== Schizosaccharomyces pombe sdh3, Succinate dehydrogenase cytochrome B subunit, mitochondrial ==

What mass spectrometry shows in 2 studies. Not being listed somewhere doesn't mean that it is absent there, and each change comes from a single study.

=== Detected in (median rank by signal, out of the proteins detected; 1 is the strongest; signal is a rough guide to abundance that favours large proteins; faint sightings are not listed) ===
cultured cells: no. 1100 of 2400 (1 study)

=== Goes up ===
thiamine (3 h, slp1 repression) vs no thiamine (3 h), in fission yeast p41-nmt1:slp1 cells grown in EMM: 1.5-fold (n=4)
phosphate-free medium for 24 h vs before starvation, in Schizosaccharomyces pombe whole-cell lysates: 3.3-fold